Y39B6A.33 (Ribosome biogenesis protein NOP53) in Caenorhabditis elegans

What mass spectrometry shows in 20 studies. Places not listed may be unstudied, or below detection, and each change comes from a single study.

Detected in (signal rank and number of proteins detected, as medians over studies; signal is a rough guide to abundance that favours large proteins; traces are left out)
- gonad  #480 of 2500 (1 study)
- young adult  #830 of 5400 (1 study)
- whole animal  #1300 of 5000 (3 studies, 820 to 1400)
- L4 larva  #1700 of 6000 (1 study)
- intestine  #1100 of 2100 (1 study)
- whole organism  #1700 of 4500 (5 studies, 700 to 2400)
- gravid adult  #1700 of 3400 (1 study)
- whole body  #2100 of 5200 (6 studies, 1100 to 3600)
- larva  #2100 of 3300 (1 study)

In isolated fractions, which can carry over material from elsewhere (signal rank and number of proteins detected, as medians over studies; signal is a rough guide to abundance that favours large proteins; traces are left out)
- L4 larva, mitochondria  #1100 of 5900 (1 study)
- whole animal, polysomes  #850 of 2900 (1 study)
- whole animal, insoluble fraction  #1200 of 3900 (1 study)

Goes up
- adult day 10 vs adult day 5 — single whole adult Caenorhabditis elegans worms — 1.7-fold (n=10)
- L3 larvae (exiting dauer) vs dauer larvae — whole daf-2(e1370) mutant Caenorhabditis elegans larvae — quantified only in L3 larva (n=3)
- ncl-1 RNAi vs control RNAi at adult day 6 — whole adult Caenorhabditis elegans worms fed E. coli HT115 — 1.8-fold (n=5)
- ncl-1 RNAi vs control RNAi at adult day 12 — whole adult Caenorhabditis elegans worms fed E. coli HT115 — 2.2-fold (n=5)

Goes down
- day 6 vs day 0, wild type — insoluble protein aggregates from Caenorhabditis elegans — 4.8-fold (n=3)
- daf-2(e1370) vs wild type, both at day 15 of adulthood — whole adult C. elegans worms — 2.7-fold (n=4)
- adult day 12 vs adult day 2, both control RNAi — whole adult Caenorhabditis elegans worms fed E. coli HT115 — 2.1-fold (n=5)

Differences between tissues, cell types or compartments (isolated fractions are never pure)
- gonad vs intestine, single-worm tissue — Caenorhabditis elegans — 4.4-fold higher (n=6)
- gonad vs intestine, tissue pooled from five worms — Caenorhabditis elegans — 4.1-fold higher (n=4)
- gonad vs intestine — Caenorhabditis elegans — 17-fold higher (n=3)